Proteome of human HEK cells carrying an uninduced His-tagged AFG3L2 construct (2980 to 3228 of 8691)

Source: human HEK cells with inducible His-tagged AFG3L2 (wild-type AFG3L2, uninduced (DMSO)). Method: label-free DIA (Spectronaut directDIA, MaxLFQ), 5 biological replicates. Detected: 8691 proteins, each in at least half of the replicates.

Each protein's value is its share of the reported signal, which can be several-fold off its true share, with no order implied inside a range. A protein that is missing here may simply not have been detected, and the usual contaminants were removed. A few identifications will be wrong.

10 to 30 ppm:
- AACS, Acetoacetyl-CoA synthetase
- AARSD1, Alanyl-tRNA editing protein Aarsd1
- AASS, Alpha-aminoadipic semialdehyde synthase, mitochondrial
- AATF, Protein AATF
- ABAT, 4-aminobutyrate aminotransferase, mitochondrial
- ABCF3, ATP-binding cassette sub-family F member 3
- ACADS, Short-chain specific acyl-CoA dehydrogenase, mitochondrial
- ACOT9, Acyl-coenzyme A thioesterase 9, mitochondrial
- ACSF3, Malonate--CoA ligase ACSF3, mitochondrial
- AKAP8, A-kinase anchor protein 8
- AKAP9, A-kinase anchor protein 9
- ALDH6A1, Methylmalonate-semialdehyde/malonate-semialdehyde dehydrogenase [acylating], mitochondrial
- ALG11, GDP-Man:Man(3)GlcNAc(2)-PP-Dol alpha-1,2-mannosyltransferase
- ALKBH5, RNA demethylase ALKBH5
- AMDHD2, N-acetylglucosamine-6-phosphate deacetylase
- AMMECR1, Nuclear protein AMMECR1
- ANKZF1, tRNA endonuclease ANKZF1
- AP2A2, AP-2 complex subunit alpha-2
- APP, Amyloid-beta precursor protein
- ARHGAP35, Rho GTPase-activating protein 35
- ARHGEF12, Rho guanine nucleotide exchange factor 12
- ARIH1, E3 ubiquitin-protein ligase ARIH1
- ARMC8, Armadillo repeat-containing protein 8
- ARMCX3, Armadillo repeat-containing X-linked protein 3
- ASH2L, Set1/Ash2 histone methyltransferase complex subunit ASH2
- ATXN3, Ataxin-3
- BAG5, BAG family molecular chaperone regulator 5
- BAZ2A, Bromodomain adjacent to zinc finger domain protein 2A
- BCAS3, BCAS3 microtubule associated cell migration factor
- BCAT2, Branched-chain-amino-acid aminotransferase, mitochondrial
- BID, BH3-interacting domain death agonist
- BRD1, Bromodomain-containing protein 1
- C17orf75, Protein Njmu-R1
- CARNMT1, Carnosine N-methyltransferase
- CASP6, Caspase-6
- CC2D1B, Coiled-coil and C2 domain-containing protein 1B
- CCDC71L, Coiled-coil domain-containing protein 71L
- CCNT1, Cyclin-T1
- CDC42BPB, Serine/threonine-protein kinase MRCK beta
- CDK7, Cyclin-dependent kinase 7
- CENPF, Centromere protein F
- CEP43, Centrosomal protein 43
- CHD3, Chromodomain-helicase-DNA-binding protein 3
- CHD8, Chromodomain-helicase-DNA-binding protein 8
- CIP2A, Protein CIP2A
- CLK3, Dual specificity protein kinase CLK3
- CNOT2, CCR4-NOT transcription complex subunit 2
- CNOT7, CCR4-NOT transcription complex subunit 7
- COQ6, Ubiquinone biosynthesis monooxygenase COQ6, mitochondrial
- CTU1, Cytoplasmic tRNA 2-thiolation protein 1
- CUX1, Homeobox protein cut-like 1
- DCP1A, mRNA-decapping enzyme 1A
- DHODH, Dihydroorotate dehydrogenase (quinone), mitochondrial
- DIAPH2, Protein diaphanous homolog 2
- DIP2B, Disco-interacting protein 2 homolog B
- DSCC1, Sister chromatid cohesion protein DCC1
- EEF1A2, Elongation factor 1-alpha 2
- EIF2B2, Translation initiation factor eIF2B subunit beta
- EIF4E2, Eukaryotic translation initiation factor 4E type 2
- ELL, RNA polymerase II elongation factor ELL
- EP400, E1A-binding protein p400
- ERCC2, General transcription and DNA repair factor IIH helicase subunit XPD
- ERGIC1, Endoplasmic reticulum-Golgi intermediate compartment protein 1
- ERLEC1, Endoplasmic reticulum lectin 1
- FAM120B, Constitutive coactivator of peroxisome proliferator-activated receptor gamma
- FCHO2, F-BAR domain only protein 2
- FITM2, Acyl-coenzyme A diphosphatase FITM2
- FLVCR1, Choline/ethanolamine transporter FLVCR1
- FMR1, Fragile X messenger ribonucleoprotein 1
- FOXRED1, FAD-dependent oxidoreductase domain-containing protein 1
- FTSJ3, pre-rRNA 2'-O-ribose RNA methyltransferase FTSJ3
- GALNT1, Polypeptide N-acetylgalactosaminyltransferase 1
- GATA6, Transcription factor GATA-6
- GFUS, GDP-L-fucose synthase
- GGA2, ADP-ribosylation factor-binding protein GGA2
- GIT2, ARF GTPase-activating protein GIT2
- GPATCH8, G patch domain-containing protein 8
- GPX8, Probable glutathione peroxidase 8
- GRK6, G protein-coupled receptor kinase 6
- GTPBP10, GTP-binding protein 10
- HADH, Hydroxyacyl-coenzyme A dehydrogenase, mitochondrial
- HDAC6, Protein deacetylase HDAC6
- HELZ, Probable helicase with zinc finger domain
- HERC5, E3 ISG15--protein ligase HERC5
- HIRA, Protein HIRA
- HLCS, Biotin--protein ligase
- HTRA2, Serine protease HTRA2, mitochondrial
- IFT88, Intraflagellar transport protein 88 homolog
- ILVBL, 2-hydroxyacyl-CoA lyase 2
- INTS3, Integrator complex subunit 3
- IPO8, Importin-8
- ITCH, E3 ubiquitin-protein ligase Itchy homolog
- ITPR1, Inositol 1,4,5-trisphosphate-gated calcium channel ITPR1
- JADE3, Protein Jade-3
- JAK1, Tyrosine-protein kinase JAK1
- KAT8, Histone acetyltransferase KAT8
- KATNB1, Katanin p80 WD40 repeat-containing subunit B1
- KEAP1, Kelch-like ECH-associated protein 1
- KLHL9, Kelch-like protein 9
- KMT2A, Histone-lysine N-methyltransferase 2A
- KTI12, Protein KTI12 homolog
- L1RE1, LINE-1 retrotransposable element ORF1 protein
- L2HGDH, L-2-hydroxyglutarate dehydrogenase, mitochondrial
- LIN7C, Protein lin-7 homolog C
- LMCD1, LIM and cysteine-rich domains protein 1
- LRRC8C, Volume-regulated anion channel subunit LRRC8C
- LRRFIP2, Leucine-rich repeat flightless-interacting protein 2
- LYSMD3, LysM and putative peptidoglycan-binding domain-containing protein 3
- LZTFL1, Leucine zipper transcription factor-like protein 1
- MACO1, Macoilin
- MAP1A, Microtubule-associated protein 1A
- MAP3K20, Mitogen-activated protein kinase kinase kinase 20
- MAP4K4, Mitogen-activated protein kinase kinase kinase kinase 4
- MAPK9, Mitogen-activated protein kinase 9
- MED16, Mediator of RNA polymerase II transcription subunit 16
- METTL9, Protein-L-histidine N-pros-methyltransferase
- MFSD1, Lysosomal dipeptide transporter MFSD1
- MICAL3, [F-actin]-monooxygenase MICAL3
- MICU2, Calcium uptake protein 2, mitochondrial
- MINPP1, Multiple inositol polyphosphate phosphatase 1
- MIPEP, Mitochondrial intermediate peptidase
- MLH1, DNA mismatch repair protein Mlh1
- MOCS3, Adenylyltransferase and sulfurtransferase MOCS3
- MORF4L2, Mortality factor 4-like protein 2
- MPHOSPH8, M-phase phosphoprotein 8
- MPP7, MAGUK p55 subfamily member 7
- MPV17L2, Mpv17-like protein 2
- MRPL2, Large ribosomal subunit protein uL2m
- MRPL48, Large ribosomal subunit protein mL48
- MRPS2, Small ribosomal subunit protein uS2m
- MTCH1, Mitochondrial carrier homolog 1
- NAA35, N-alpha-acetyltransferase 35, NatC auxiliary subunit
- NAPG, Gamma-soluble NSF attachment protein
- NELFCD, Negative elongation factor C/D
- NEU1, Sialidase-1
- NF1, Neurofibromin
- NFIC, Nuclear factor 1 C-type
- NGDN, Neuroguidin
- NSA2, Ribosome biogenesis protein NSA2 homolog
- NSMCE1, Non-structural maintenance of chromosomes element 1 homolog
- NSMCE4A, Non-structural maintenance of chromosomes element 4 homolog A
- NT5C3A, Cytosolic 5'-nucleotidase 3A
- NUMB, Protein numb homolog
- NUP62, Nuclear pore glycoprotein p62
- OCIAD2, OCIA domain-containing protein 2
- OSGEP, tRNA N6-adenosine threonylcarbamoyltransferase
- OTUD5, OTU domain-containing protein 5
- OTUD6B, Deubiquitinase OTUD6B
- OXA1L, Mitochondrial inner membrane protein OXA1L
- P4HA2, Prolyl 4-hydroxylase subunit alpha-2
- PALM2AKAP2, PALM2-AKAP2 fusion protein
- PCCA, Propionyl-CoA carboxylase alpha chain, mitochondrial
- PCCB, Propionyl-CoA carboxylase beta chain, mitochondrial
- PCDH7, Protocadherin-7
- PCGF1, Polycomb group RING finger protein 1
- PDPK1, 3-phosphoinositide-dependent protein kinase 1
- PDPR, Pyruvate dehydrogenase phosphatase regulatory subunit, mitochondrial
- PIGS, GPI-anchor transamidase component PIGS
- PIK3C2A, Phosphatidylinositol 4-phosphate 3-kinase C2 domain-containing subunit alpha
- PLAA, Phospholipase A-2-activating protein
- PLCB3, 1-phosphatidylinositol 4,5-bisphosphate phosphodiesterase beta-3
- PLD6, Mitochondrial cardiolipin hydrolase
- PLPP3, Phospholipid phosphatase 3
- PMPCB, Mitochondrial-processing peptidase subunit beta
- PMVK, Phosphomevalonate kinase
- PNISR, Arginine/serine-rich protein PNISR
- POLA2, DNA polymerase alpha subunit B
- POLR1G, DNA-directed RNA polymerase I subunit RPA34
- POLR3H, DNA-directed RNA polymerase III subunit RPC8
- PPFIBP1, Liprin-beta-1
- PPP1CB, Serine/threonine-protein phosphatase PP1-beta catalytic subunit
- PPP2R2D, Serine/threonine-protein phosphatase 2A 55 kDa regulatory subunit B delta isoform
- PPP3CA, Protein phosphatase 3 catalytic subunit alpha
- PRKAR2B, cAMP-dependent protein kinase type II-beta regulatory subunit
- PRKCD, Protein kinase C delta type
- PROSER2, Proline and serine-rich protein 2
- PRRC2B, Protein PRRC2B
- PSMB1, Proteasome subunit beta type-1
- PSME2, Proteasome activator complex subunit 2
- PSME4, Proteasome activator complex subunit 4
- PSRC1, Proline/serine-rich coiled-coil protein 1
- PTBP1, Polypyrimidine tract-binding protein 1
- PTBP3, Polypyrimidine tract-binding protein 3
- PTPRG, Receptor-type tyrosine-protein phosphatase gamma
- RAB8B, Ras-related protein Rab-8B
- RABL3, Rab-like protein 3
- RBM42, RNA-binding protein 42
- RBM7, RNA-binding protein 7
- RDH14, Retinol dehydrogenase 14
- RECQL5, ATP-dependent DNA helicase Q5
- REPS1, RalBP1-associated Eps domain-containing protein 1
- RHOT1, Mitochondrial Rho GTPase 1
- RIOX2, Ribosomal oxygenase 2
- RPL35A, Large ribosomal subunit protein eL33
- RPS5, Small ribosomal subunit protein uS7
- RPS6KB1, Ribosomal protein S6 kinase beta-1
- RRP36, Ribosomal RNA processing protein 36 homolog
- RUFY1, RUN and FYVE domain-containing protein 1
- SBF1, Myotubularin-related protein 5
- SELENBP1, Methanethiol oxidase
- SETDB1, Histone-lysine N-methyltransferase SETDB1
- SFT2D3, Vesicle transport protein SFT2C
- SFXN4, Sideroflexin-4
- SKA1, SKA complex subunit 1
- SKP2, S-phase kinase-associated protein 2
- SLC30A1, Proton-coupled zinc antiporter SLC30A1
- SLC39A14, Metal cation symporter ZIP14
- SLC7A2, Cationic amino acid transporter 2
- SLMAP, Sarcolemmal membrane-associated protein
- SMC6, Structural maintenance of chromosomes protein 6
- SNX4, Sorting nexin-4
- SOD2, Superoxide dismutase [Mn], mitochondrial
- SPAG7, Sperm-associated antigen 7
- SPAST, Spastin
- SRI, Sorcin
- STRN4, Striatin-4
- STXBP1, Syntaxin-binding protein 1
- STXBP4, Syntaxin-binding protein 4
- SUCLA2, Succinate--CoA ligase [ADP-forming] subunit beta, mitochondrial
- SUDS3, Sin3 histone deacetylase corepressor complex component SDS3
- SUFU, Suppressor of fused homolog
- SUMF2, Inactive C-alpha-formylglycine-generating enzyme 2
- SWAP70, Switch-associated protein 70
- SYNE2, Nesprin-2
- SZRD1, SUZ RNA-binding domain-containing
- TAF7, Transcription initiation factor TFIID subunit 7
- TCF25, Ribosome quality control complex subunit TCF25
- TDG, G/T mismatch-specific thymine DNA glycosylase
- TECR, Very-long-chain enoyl-CoA reductase
- TEFM, Transcription elongation factor, mitochondrial
- THADA, tRNA (32-2'-O)-methyltransferase regulator THADA
- TMEM165, Putative divalent cation/proton antiporter TMEM165
- TMEM209, Transmembrane protein 209
- TMEM9, Proton-transporting V-type ATPase complex assembly regulator TMEM9
- TNKS1BP1, 182 kDa tankyrase-1-binding protein
- TOR3A, Torsin-3A
- TSEN2, tRNA-splicing endonuclease subunit Sen2
- TSFM, Elongation factor Ts, mitochondrial
- TTC38, Tetratricopeptide repeat protein 38
- UBAC1, Ubiquitin-associated domain-containing protein 1
- UROD, Uroporphyrinogen decarboxylase
- USP8, Ubiquitin carboxyl-terminal hydrolase 8
- UTRN, Utrophin
- VPS25, Vacuolar protein-sorting-associated protein 25
- WARS2, Tryptophan--tRNA ligase, mitochondrial
- WDR74, WD repeat-containing protein 74
- XPO6, Exportin-6
- YIF1A, Protein YIF1A
- ZC3H7A, Zinc finger CCCH domain-containing protein 7A